# MYOF – Myoferlin, Canis lupus

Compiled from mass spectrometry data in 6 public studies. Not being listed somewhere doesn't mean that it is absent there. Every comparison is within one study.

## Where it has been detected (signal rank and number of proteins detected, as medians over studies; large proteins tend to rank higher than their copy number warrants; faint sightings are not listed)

mammary tumor  no. 110 of 2000 (1 study)
MDCK cells (Canis lupus familiaris with Influenza A virus)  no. 140 of 1300 (1 study)
SI-6 cells (Canis lupus familiaris with Influenza A virus)  no. 140 of 1300 (1 study)
endothelial colony-forming cells  no. 690 of 7200 (1 study)

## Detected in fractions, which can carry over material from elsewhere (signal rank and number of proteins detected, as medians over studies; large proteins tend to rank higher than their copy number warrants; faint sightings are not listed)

MDCK cells, extracellular vesicles  no. 44 of 570 (1 study)
dog uterine stromal cells, extracellular vesicles  no. 470 of 2200 (1 study)

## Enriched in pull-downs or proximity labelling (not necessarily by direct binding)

OSBP-TurboID vs wild-type cells without TurboID — streptavidin pull-downs from canine MDCK cells stably expressing OSBP-TurboID-HA vs streptavidin pull-downs from wild-type canine MDCK cells without TurboID — 14× (n=3)